ganS (Galactooligosaccharide-binding protein) in Bacillus subtilis

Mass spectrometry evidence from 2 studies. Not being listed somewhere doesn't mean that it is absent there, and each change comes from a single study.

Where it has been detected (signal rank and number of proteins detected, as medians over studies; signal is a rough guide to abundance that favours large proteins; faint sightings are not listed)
  cultured cells  rank 1200 of 1800 (1 study)

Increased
  15 min at 54 °C vs before heat shock, wild type, in Bacillus subtilis cultures grown in LB medium at 37 °C: 3.1× (n=3)
  60 min at 54 °C vs before heat shock, wild type, in Bacillus subtilis cultures grown in LB medium at 37 °C: 3.6× (n=3)
  60 min at 54 °C vs before heat shock, ymcA deletion, in Bacillus subtilis cultures grown in LB medium at 37 °C: 3× (n=3)